## Eukaryotic translation initiation factor 2 subunit alpha homolog (At2g40290) in Arabidopsis thaliana [Q9SIZ2]

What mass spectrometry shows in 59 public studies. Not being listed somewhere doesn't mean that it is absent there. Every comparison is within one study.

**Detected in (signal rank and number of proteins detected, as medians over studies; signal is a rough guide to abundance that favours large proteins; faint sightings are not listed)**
* mature pollen; #370 of 3700 (1 study)
* cell suspension culture; #510 of 4800 (1 study)
* cultured cells; #640 of 3500 (3 studies, 390 to 1500)
* root; #990 of 5700 (6 studies, 540 to 3800)
* embryo; #590 of 1900 (1 study)
* seed; #940 of 4600 (2 studies, 710 to 1200)
* dry seed; #740 of 2800 (1 study)
* shoot; #1100 of 4400 (5 studies, 740 to 3800)
* leaf epidermis; #1000 of 3700 (1 study)
* whole plant; #1200 of 4600 (5 studies, 920 to 2400)
* seedling; #1100 of 3900 (18 studies, middle half 940 to 1500)
* leaf epidermis (Arabidopsis thaliana with Fusarium graminearum); #1100 of 3600 (1 study)
* leaf trichomes; #610 of 940 (1 study)
* leaf; #1200 of 3000 (9 studies, middle half 950 to 1400)
* seedling (Arabidopsis thaliana with Actinacidiphila bryophytorum); #1100 of 2400 (1 study)
* rosette; #1400 of 3100 (4 studies, 570 to 2100)
* seedling (Arabidopsis thaliana with Actinacidiphila cocklensis); #1200 of 2400 (1 study)

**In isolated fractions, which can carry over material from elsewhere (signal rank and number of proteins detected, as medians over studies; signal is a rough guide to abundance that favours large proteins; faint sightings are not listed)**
* cell suspension culture, soluble fraction; #270 of 6000 (1 study)
* cultured cells, clathrin-coated vesicles; #480 of 3400 (1 study)
* chloroplasts; #730 of 3700 (1 study)
* inflorescence, nuclei-enriched extract; #860 of 3200 (1 study)
* seed, monosomes; #1500 of 6300 (1 study)
* seed, polysomes; #1500 of 6400 (1 study)

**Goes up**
* pNHP1 line vs wild type — leaves of 28-day-old Arabidopsis thaliana plants — 1.8× (n=3)
* pNHP2 line vs wild type — leaves of 28-day-old Arabidopsis thaliana plants — 1.7× (n=3)
* gun1-101 clpc1 double mutant (20 days) vs wild type (11 days) — seedlings of Arabidopsis thaliana Col-0 — 1.6× (n=3)

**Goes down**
* 72 h vs 48 h after imbibition — seeds of Arabidopsis thaliana Col-0 — 1.8× (n=3)
* carbon starvation vs control with carbon — Arabidopsis thaliana Col-0 plants — 1.9× (n=4)
* nitrogen starvation vs control with nitrogen — Arabidopsis thaliana Col-0 plants — 2.1× (n=4)
* nitrogen starvation vs control with nitrogen, in atg5 knockout — Arabidopsis thaliana plants — 2× (n=4)
* nitrogen starvation vs control with nitrogen, in atg7 knockout — Arabidopsis thaliana plants — 1.9× (n=4)
* nitrogen starvation vs control with nitrogen, in atg8 nine-gene mutant — Arabidopsis thaliana plants — 1.9× (n=4)

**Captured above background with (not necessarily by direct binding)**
* NRPD1-3xFLAG pull-down vs nrpd1-3 mutant without tag — anti-FLAG pull-downs from flowers of Arabidopsis thaliana — 3.2× (n=3)
* 3HA-FBW2 pull-down in ago1-27 mutant vs Col-0 control — anti-HA immunoprecipitates from Arabidopsis thaliana seedlings — 8.4× (n=4)